Title: Homo sapiens CLEC4M C-type lectin domain family 4 member M

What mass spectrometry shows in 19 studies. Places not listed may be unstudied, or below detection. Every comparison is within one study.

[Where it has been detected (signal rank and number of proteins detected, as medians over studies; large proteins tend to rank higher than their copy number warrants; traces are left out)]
liver  rank 1200 of 4800 (17 studies, middle half 960 to 1500)
dermal microvascular endothelial cells  rank 3000 of 6500 (1 study)
metastatic pancreatic ductal adenocarcinoma tumor  rank 3500 of 7000 (1 study)

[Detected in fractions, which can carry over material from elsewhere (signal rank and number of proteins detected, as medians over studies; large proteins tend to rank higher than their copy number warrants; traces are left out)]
liver, microsomes  rank 770 of 3800 (1 study)

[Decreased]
liver tissue from patients with hepatocellular carcinoma; hepatocellular carcinoma tumor vs adjacent non-tumor tissue: 11x (n=124)
liver tissue of hepatocellular carcinoma patients; hepatocellular carcinoma tumor vs matched adjacent non-tumor tissue: 13x (n=8)